Title: Thiopurine S-methyltransferase (TPMT) in Canis lupus

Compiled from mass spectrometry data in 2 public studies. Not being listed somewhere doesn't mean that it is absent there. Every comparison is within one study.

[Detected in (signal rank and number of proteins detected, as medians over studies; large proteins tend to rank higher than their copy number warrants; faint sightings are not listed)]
- endothelial colony-forming cells | rank 1800 of 7200 (1 study)

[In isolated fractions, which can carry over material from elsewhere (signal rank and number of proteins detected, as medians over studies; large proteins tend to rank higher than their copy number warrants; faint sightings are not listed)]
- proximal colon, mucus | rank 660 of 3200 (1 study)
- distal colon, mucus | rank 740 of 3600 (1 study)
- cecum, mucus | rank 760 of 2700 (1 study)